# rpoB1 (DNA-directed RNA polymerase subunit beta N-terminal section), Chlamydomonas reinhardtii

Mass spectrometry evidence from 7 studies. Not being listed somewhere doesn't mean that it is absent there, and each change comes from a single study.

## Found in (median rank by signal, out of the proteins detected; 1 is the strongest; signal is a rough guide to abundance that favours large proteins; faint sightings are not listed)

- cultured cells; no. 1500 of 3500 (5 studies, 850 to 5000)

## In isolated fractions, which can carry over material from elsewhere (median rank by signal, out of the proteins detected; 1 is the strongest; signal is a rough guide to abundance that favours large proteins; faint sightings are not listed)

- cultured cells, extracellular vesicles; no. 230 of 1400 (1 study)
- cultured cells, membranes; no. 310 of 1800 (1 study)

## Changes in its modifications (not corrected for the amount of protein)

- S544 phosphorylation (Q8HTL6): Chlamydomonas reinhardtii cells grown photoautotrophically in TP medium (strains CC-124, CC-125 and CC-4375 IFT46::YFP); high light for 24 h vs normal light: quantified only in normal light (n=12)
- S64 phosphorylation (Q8HTL6): Chlamydomonas reinhardtii cells grown photoautotrophically in TP medium (strains CC-124, CC-125 and CC-4375 IFT46::YFP); high light for 24 h vs normal light: 2.6x higher (n=12)